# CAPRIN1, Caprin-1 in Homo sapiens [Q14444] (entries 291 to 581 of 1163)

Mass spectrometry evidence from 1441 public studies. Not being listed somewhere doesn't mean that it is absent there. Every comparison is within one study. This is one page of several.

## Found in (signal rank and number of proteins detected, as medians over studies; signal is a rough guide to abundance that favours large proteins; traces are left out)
HFFF2 cells | #740 of 6700 (1 study)
ovarian tumor | #780 of 7300 (3 studies, 660 to 1100)
ECRF24 cells | #520 of 3300 (1 study)
induced neurons | #690 of 5900 (5 studies, 38 to 870)
HK-2 cells | #620 of 4600 (2 studies, 210 to 1000)
SK-MEL-28 cells | #760 of 7000 (2 studies, 720 to 800)
lung endothelial cells | #840 of 8500 (1 study)
SaOS-2 cells | #760 of 7000 (1 study)
A549-hACE2 cells (Homo sapiens with Severe acute respiratory syndrome coronavirus 2) | #750 of 6700 (1 study)
neuroepithelial stem cells | #520 of 3200 (1 study)
SCaBER cells | #670 of 5400 (1 study)
HFF-1 cells (Homo sapiens with Human betaherpesvirus 5) | #650 of 5100 (1 study)
Kasumi-1 cells | #610 of 4500 (3 studies, 580 to 680)
NT2-D1 cells | #640 of 4800 (1 study)
H226 cells | #520 of 3100 (1 study)
LNCaP cells | #650 of 5000 (8 studies, middle half 540 to 800)
OKF6/TERT1 cells | #600 of 4100 (1 study)
JHOC-5 cells | #770 of 6900 (2 studies, 550 to 990)
activated CD4+ T cells | #550 of 3400 (1 study)
SEM cells | #840 of 8100 (1 study)
HFE145 cells | #460 of 2400 (1 study)
low-grade serous ovarian carcinoma cell lines | #690 of 5500 (1 study)
acute myeloid leukemia cells | #620 of 4300 (1 study)
PANC-1 and stellate cell co-culture | #440 of 2200 (1 study)
glioblastoma cells | #670 of 5000 (6 studies, 330 to 1700)
kidney tubular epithelial cells | #900 of 9200 (1 study)
SET-2 cells | #720 of 5900 (1 study)
SK-N-SH cells (Homo sapiens with Japanese encephalitis virus) | #530 of 3200 (1 study)
UM-UC-3 cells | #610 of 4100 (2 studies, 350 to 880)
prostate cancer organoids | #800 of 7100 (1 study)
Hs 578T cells | #720 of 5600 (2 studies, 640 to 800)
DU145 cells | #750 of 6200 (2 studies, 680 to 820)
BxPC-3 cells | #550 of 3300 (3 studies, 550 to 660)
HUVEC | #740 of 6000 (7 studies, 500 to 1300)
HPB-ALL cells | #550 of 3200 (1 study)
iPS cells | #560 of 3400 (5 studies, 450 to 730)
HEL92.1.7 cells | #740 of 5800 (1 study)
cerebral organoids | #710 of 5400 (9 studies, middle half 540 to 730)
mammary xenograft tumor (Homo sapiens with Mus musculus) | #870 of 8100 (1 study)
dermal lymphatic endothelial cells | #660 of 4600 (1 study)
RC-K8 cells | #860 of 7800 (1 study)
T2 cells | #660 of 4700 (1 study)
renal proximal tubular epithelial cells (Homo sapiens with BK polyomavirus) | #840 of 7500 (1 study)
SK-N-SH cells (Homo sapiens with West Nile virus) | #550 of 3200 (1 study)
Huh7 cells (Homo sapiens with SARS coronavirus) | #780 of 6500 (1 study)
ARPE-19 cells | #790 of 6600 (2 studies, 580 to 1000)
intrahepatic cholangiocarcinoma cell lines | #500 of 2700 (1 study)
A549 cells (Homo sapiens with Human adenovirus C serotype 5) | #730 of 5600 (1 study)
endometrium | #610 of 4000 (1 study)
HSC-6 cells | #560 of 3200 (1 study)
choroid plexus organoids | #780 of 6300 (1 study)
PeTa cells | #590 of 3700 (1 study)
T24 cells | #650 of 4400 (4 studies, 380 to 680)
Huh-7 Lunet cells | #510 of 2700 (1 study)
cultured breast cell line | #820 of 6900 (1 study)
pancreatic cancer cells | #780 of 6300 (3 studies, 640 to 1600)
chorionic villus | #260 of 680 (1 study)
renal proximal tubular epithelial cells | #860 of 7500 (1 study)
MIA PaCa-2 cells | #710 of 5100 (13 studies, middle half 590 to 800)
OE19 cells | #570 of 3200 (1 study)
iPSC-derived neurons | #830 of 6800 (6 studies, 400 to 2300)
CD34+ hematopoietic stem/progenitor cells | #840 of 7000 (1 study)
keratinocytes | #650 of 4100 (6 studies, 430 to 2000)
OVCAR-8 cells | #790 of 6000 (3 studies, 450 to 1400)
RPE1 cells | #560 of 3000 (5 studies, 300 to 910)
fibroblasts (Homo sapiens with human cytomegalovirus) | #830 of 6600 (1 study)
EBC-1 cells | #720 of 5000 (2 studies, 260 to 1200)
SK-N-SH cells | #590 of 3300 (1 study)
DKFZ-BT66 cells | #780 of 5700 (1 study)
H1688 cells | #480 of 2200 (1 study)
HSMM-C3 cells | #660 of 4100 (1 study)
coronary artery endothelial cells | #650 of 3900 (4 studies, 500 to 690)
SUP-T1 cells | #540 of 2700 (2 studies, 480 to 600)
dentate gyrus | #730 of 4900 (1 study)
bronchial epithelial cells (Homo sapiens with Severe acute respiratory syndrome coronavirus 2) | #760 of 5400 (1 study)
neural retina | #300 of 810 (1 study)
HD-MB03 cells | #690 of 4300 (2 studies, 680 to 700)
SCC-25 cells | #600 of 3300 (1 study)
KBM-7 cells | #910 of 7500 (1 study)
786-O cells | #460 of 1900 (2 studies, 320 to 600)
Caki-1 cells | #490 of 2200 (3 studies, 470 to 630)
P12-ICHIKAWA cells | #610 of 3300 (1 study)
Burkitt lymphoma tumor | #740 of 4900 (1 study)
synovial fibroblasts | #680 of 4100 (2 studies, 200 to 1200)
BJ fibroblasts | #530 of 2500 (1 study)
HepG2 cells | #820 of 5800 (21 studies, middle half 510 to 960)
SK-OV-3 cells | #630 of 3400 (6 studies, 170 to 1400)
CuFi-5 cells | #650 of 3700 (1 study)
MDA-MB-435 cells | #480 of 2000 (1 study)
HFFF-TERT fibroblasts (Homo sapiens with Human betaherpesvirus 5) | #900 of 7000 (2 studies, 880 to 920)
urothelial cells (Homo sapiens with BK polyomavirus) | #940 of 7500 (1 study)
MCF7 cells | #700 of 4200 (37 studies, middle half 550 to 840)
podocytes | #560 of 2700 (2 studies)
BEAS-2B cells | #540 of 2500 (3 studies, 490 to 580)
urothelial cells | #940 of 7500 (1 study)
PL45 cells | #540 of 2500 (1 study)
PC-3 and PC-3M cells | #560 of 2600 (1 study)
MRC-5 cells (Homo sapiens with Simian adenovirus Y25 with Severe acute respiratory syndrome coronavirus 2) | #840 of 5900 (1 study)
U-87 MG cells | #790 of 5200 (4 studies, 560 to 1000)
A549 cells (Homo sapiens with Simian adenovirus Y25 with Severe acute respiratory syndrome coronavirus 2) | #880 of 6400 (1 study)
ACH-3P cells | #560 of 2600 (1 study)
OCI cells | #590 of 2900 (1 study)
jejunal enteroids | #900 of 6700 (1 study)
foreskin fibroblasts | #600 of 3000 (3 studies, 520 to 1100)
gingival fibroblasts (Homo sapiens with Human alphaherpesvirus 1) | #790 of 5200 (1 study)
gingival epithelial cells | #370 of 1100 (1 study)
A549-ACE2 cells (Homo sapiens with Severe acute respiratory syndrome-related coronavirus) | #830 of 5700 (1 study)
bronchial epithelial cells (Homo sapiens with Severe acute respiratory syndrome-related coronavirus) | #820 of 5400 (1 study)
BE(2)-C cells | #820 of 5400 (2 studies, 490 to 1100)
medulloblastoma tumor | #1000 of 8300 (1 study)
fibroblasts (Homo sapiens with Human betaherpesvirus 5) | #920 of 6900 (1 study)
cortical neurons | #520 of 2200 (1 study)
olfactory neuroepithelial cells | #600 of 2900 (1 study)
RD cells (Homo sapiens with Enterovirus A71) | #570 of 2600 (1 study)
medulloblastoma | #980 of 7700 (2 studies, 970 to 990)
Huh1 cells | #860 of 5900 (2 studies, 680 to 1000)
trophoblast stem cells | #810 of 5200 (2 studies, 700 to 920)
C-33 A cells | #420 of 1400 (1 study)
SW48 cells | #650 of 3400 (1 study)
H1944 cells | #580 of 2700 (1 study)
cardiac endothelial cells | #1000 of 8400 (1 study)
stem cell-derived islets | #770 of 4700 (1 study)
enteroids | #900 of 6300 (1 study)
umbilical vein endothelial cells | #730 of 4100 (6 studies, 440 to 920)
HK-2 cells (Homo sapiens with Severe acute respiratory syndrome coronavirus 2) | #750 of 4300 (1 study)
TT cells | #1000 of 8100 (1 study)
MDA-MB-231-LM2 cells | #850 of 5600 (1 study)
THP-1 cells (Homo sapiens with Mycobacterium marinum) | #630 of 3100 (1 study)
JJN-3 cells | #1000 of 8400 (1 study)
lentoid bodies | #1100 of 8700 (1 study)
COR-L24 cells | #1100 of 8500 (1 study)
KGN cells | #740 of 4100 (3 studies, 720 to 820)
ES-2 cells | #800 of 4800 (1 study)
22Rv1 cells | #820 of 5100 (9 studies, middle half 520 to 1100)
SUIT-2 cells | #560 of 2300 (2 studies, 490 to 620)
iPSC-derived myoblasts | #880 of 5700 (1 study)
CD4+ T cells | #840 of 5200 (4 studies, 650 to 1100)
aortic endothelial cells | #910 of 6100 (2 studies, 860 to 970)
SK-N-BE(2)-C cells | #800 of 4700 (1 study)
HaCaT cells | #550 of 2200 (10 studies, middle half 370 to 620)
skin tumor | #940 of 6500 (1 study)
lung microvascular endothelial cells | #800 of 4600 (1 study)
PC-3 cells | #900 of 5800 (10 studies, middle half 600 to 1200)
Hs 766T cells | #580 of 2400 (2 studies, 490 to 660)
NCI-H929 cells | #1100 of 8500 (1 study)
HFFF-TERT fibroblasts (Homo sapiens with human cytomegalovirus) | #900 of 5800 (1 study)
SQ20B cells | #670 of 3200 (1 study)
451Lu cells | #750 of 4000 (1 study)
SNU-387 cells | #950 of 6300 (2 studies, 730 to 1200)
kidney organoids | #740 of 3800 (2 studies, 440 to 1000)
MKN cells | #560 of 2200 (1 study)
tumor | #940 of 6200 (1 study)
dermal fibroblasts | #880 of 5300 (10 studies, middle half 690 to 1300)
Merkel cell carcinoma xenograft tumor (Homo sapiens with Mus musculus) | #1200 of 11000 (1 study)
liver endothelial cells | #1100 of 8400 (1 study)
meibomian gland carcinoma cells | #740 of 3800 (1 study)
craniopharyngioma | #870 of 5300 (1 study)
HEL cells | #890 of 5500 (1 study)
RMG-1 cells | #610 of 2500 (1 study)
RCC4 cells | #960 of 6300 (1 study)
mesangial cells | #1000 of 6800 (1 study)
iPSC-derived cardiomyocytes | #820 of 4600 (8 studies, middle half 710 to 1000)
NIH:OVCAR-3 cells | #850 of 4900 (1 study)
blood outgrowth endothelial cells | #1100 of 8300 (1 study)
bone marrow plasma cells | #860 of 4900 (2 studies, 480 to 1200)
SF188 cells | #640 of 2800 (1 study)
midbrain organoids | #810 of 4400 (2 studies, 700 to 910)
imBMEP-A cells | #720 of 3500 (1 study)
LN-18 cells | #580 of 2300 (1 study)
RPMI-8226 cells | #850 of 4900 (3 studies, 560 to 1100)
ML-2 cells | #930 of 5800 (1 study)
NB4 cells | #860 of 4900 (2 studies, 580 to 1100)
intestinal epithelial cell monolayers | #910 of 5500 (1 study)
THP-1 macrophages | #780 of 4000 (10 studies, middle half 670 to 940)
myotubes | #750 of 3700 (2 studies, 560 to 940)
AsPC-1 cells | #790 of 4000 (3 studies, 370 to 820)
epidermis of skin equivalent | #760 of 3700 (1 study)
UPMM3 cells | #720 of 3200 (1 study)
patient-derived glioblastoma cells | #810 of 4100 (1 study)
peripheral blood leukemia cells | #950 of 5600 (3 studies, 930 to 1000)
BT-549 cells | #970 of 5900 (4 studies, 550 to 1000)
NCI-H2030 cells | #950 of 5600 (2 studies, 940 to 970)
HMEC-1 cells | #730 of 3300 (1 study)
HEK293T cells (Homo sapiens with Severe acute respiratory syndrome coronavirus 2) | #920 of 5200 (1 study)
HPDE cells | #640 of 2500 (1 study)
MKN45 cells | #630 of 2400 (1 study)
prefrontal cortex | #1200 of 8500 (1 study)
OCI-Ly1 cells | #1100 of 7900 (1 study)
GAMG cells | #1100 of 7000 (2 studies, 710 to 1400)
pancreatic tumor epithelium | #730 of 3200 (1 study)
cortical plate | #660 of 2600 (1 study)
articular chondrocytes | #1100 of 7200 (1 study)
iPSC-derived podocytes | #760 of 3400 (1 study)
lung adenocarcinoma cells | #1100 of 7100 (2 studies, 360 to 1800)
Caki-2 cells | #600 of 2100 (2 studies, 560 to 630)
JSQ-3 cells | #750 of 3300 (1 study)
myoblasts (Homo sapiens with Zika virus) | #750 of 3300 (1 study)
internal thoracic artery endothelial cells | #720 of 3000 (1 study)
lung | #910 of 4700 (7 studies, 760 to 2100)
MCF10A cells | #890 of 4500 (10 studies, middle half 830 to 1000)
bone marrow mesenchymal progenitor cells | #780 of 3500 (1 study)
HPAC cells | #650 of 2400 (3 studies, 650 to 1000)
RH36 cells | #870 of 4300 (1 study)
HPAF-II cells | #700 of 2700 (3 studies, 630 to 1000)
HFE cells | #550 of 1700 (1 study)
TEX cells | #1100 of 6800 (1 study)
ovarian clear cell carcinoma cells | #1100 of 6100 (1 study)
cortical organoids | #940 of 4800 (5 studies, 470 to 1100)
bronchial epithelial cells | #830 of 3700 (3 studies, 560 to 1000)
diffuse intrinsic pontine glioma cells | #700 of 2600 (1 study)
iPSC-derived cortical neurons | #1000 of 5500 (2 studies, 830 to 1200)
GSC456 glioblastoma stem cells | #1200 of 7000 (1 study)
pancreatic neuroendocrine neoplasm | #1200 of 7000 (1 study)
MDA-MB-415 cells | #880 of 4000 (1 study)
ventricular zone | #700 of 2600 (1 study)
NUGC cells | #660 of 2200 (1 study)
astrocytes | #880 of 4000 (3 studies, 400 to 1000)
telencephalic organoids | #1100 of 5900 (1 study)
HFF-1 cells (Homo sapiens with Monkeypox virus) | #770 of 3000 (1 study)
coronary artery smooth muscle cells | #840 of 3600 (2 studies, 780 to 910)
hTERT-BJ-5ta fibroblasts | #680 of 2300 (1 study)
bone marrow mesenchymal stromal cells | #980 of 4800 (2 studies, 850 to 1100)
thymus | #780 of 3100 (1 study)
peripheral blood AML blasts | #1100 of 5500 (1 study)
AMO-1 cells | #890 of 3900 (2 studies, 590 to 1200)
brainstem organoids | #780 of 3000 (1 study)
iPSC-derived cardiac cells | #1200 of 6800 (1 study)
aortic smooth muscle cells | #1000 of 5300 (1 study)
breast tumor | #870 of 3700 (8 studies, middle half 790 to 980)
cytotrophoblast progenitor cells | #780 of 2900 (1 study)
lymphoblastoid cells | #860 of 3600 (2 studies, 760 to 970)
HMy2.C1R cells | #1300 of 7700 (1 study)
HepAD38 cells | #960 of 4400 (1 study)
SiHa cells | #550 of 1400 (1 study)
CD34+ bone marrow cells | #930 of 4100 (1 study)
valve interstitial cells | #1300 of 7600 (1 study)
metastatic tumor | #670 of 2100 (1 study)
SiHa cells (Homo sapiens with Human papillomavirus type 16) | #920 of 3900 (1 study)
OMM2.3 cells | #840 of 3300 (1 study)
iPSC-derived cardioids | #1000 of 4600 (1 study)
intestine | #690 of 2200 (1 study)
differentiated neural progenitor cells | #1100 of 5900 (1 study)
leukemic stem/progenitor cells | #1300 of 7800 (1 study)
T cells | #920 of 3700 (7 studies, 380 to 1300)
pleura | #1100 of 5500 (1 study)
patient-derived tumoroids | #1200 of 6600 (1 study)
SW480 and SW620 cells | #920 of 3700 (1 study)
differentiated neurons | #860 of 3200 (1 study)
SUIT-2.028 cells | #630 of 1700 (1 study)
92-1 cells | #820 of 2900 (1 study)
iPSC-derived astrocytes | #1300 of 6800 (4 studies, 290 to 3500)
H4 neuroglioma cells | #900 of 3500 (1 study)
hepatic stellate cells | #1200 of 6400 (1 study)
epithelial cells | #820 of 2900 (1 study)
CD4+ CAR-T cells | #1100 of 5100 (1 study)
OVSAHO cells | #1100 of 5000 (1 study)
peripheral blood leukocytes | #980 of 4100 (1 study)
Tig120 fibroblasts | #910 of 3500 (1 study)
NCI-H660 cells | #1500 of 9500 (1 study)
Capan-2 cells | #760 of 2400 (3 studies, 610 to 1200)
amniotic fluid cells | #810 of 2700 (1 study)
cartilage chondrocytes | #870 of 3100 (1 study)
H292 cells | #640 of 1700 (1 study)
IGROV1 cells | #1100 of 5200 (1 study)
OV231 cells | #1300 of 7200 (1 study)
endothelial cells | #810 of 2700 (2 studies, 570 to 1000)
urothelial tumor cells | #960 of 3700 (1 study)
SW1463 cells | #1500 of 8600 (1 study)
inner foreskin | #380 of 580 (1 study)
induced regulatory T cells | #940 of 3500 (1 study)
skin organoid epidermis | #1300 of 7100 (1 study)
SK-HEP-1 cells | #960 of 3600 (1 study)
outer foreskin | #390 of 600 (1 study)
brain microvascular endothelial cells | #1100 of 4900 (5 studies, 430 to 1200)
CHME3 cells | #990 of 3800 (1 study)
melanoma | #1400 of 7300 (3 studies, 510 to 1800)
dorsolateral prefrontal cortex | #860 of 2800 (1 study)
Huh7 cells (Homo sapiens with Poliovirus) | #690 of 1800 (1 study)
lung tumor | #1100 of 4700 (5 studies, 840 to 1400)
2102Ep cells | #920 of 3200 (1 study)
iPSC-derived midbrain dopaminergic neurons | #1300 of 6800 (2 studies, 1000 to 1700)
NCI-H838 cells | #930 of 3100 (1 study)
liver spheroids | #1300 of 5900 (1 study)
teratoma | #970 of 3400 (1 study)
WI-38 cells | #840 of 2500 (1 study)
CD8+ CAR-T cells | #1300 of 6400 (1 study)
mobilized peripheral blood CD34+ cells | #1500 of 8300 (1 study)
mammary epithelial and breast cancer cell lines | #1100 of 4300 (1 study)
pancreatic islets | #1200 of 4700 (3 studies, 1100 to 1600)
hippocampal graft (Homo sapiens with Mus musculus) | #1500 of 7600 (1 study)
colon organoids | #990 of 3300 (3 studies, 320 to 1100)